TECRL trans-2,3-enoyl-CoA reductase-like in Sus scrofa [ENSSSCP00000027831]

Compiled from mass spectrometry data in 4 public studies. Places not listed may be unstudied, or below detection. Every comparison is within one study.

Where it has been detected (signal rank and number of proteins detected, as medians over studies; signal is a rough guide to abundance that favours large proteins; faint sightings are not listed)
- heart — #920 of 2400 (1 study)
- left atrium — #2100 of 5200 (1 study)
- heart left ventricle — #1900 of 3500 (1 study)
- right atrium — #2400 of 5200 (1 study)
- right ventricle — #2600 of 5000 (1 study)
- longissimus dorsi muscle — #2900 of 5100 (1 study)
- left ventricle — #3300 of 5000 (1 study)

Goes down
- 6 months vs 0 months old, small-body Lijiang pigs — longissimus dorsi muscle of small-body Lijiang pigs — quantified only in small 0 mo (n=3)

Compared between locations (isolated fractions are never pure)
- left atrium vs left ventricle — heart tissue biopsies of pigs — 3.8× higher (n=3)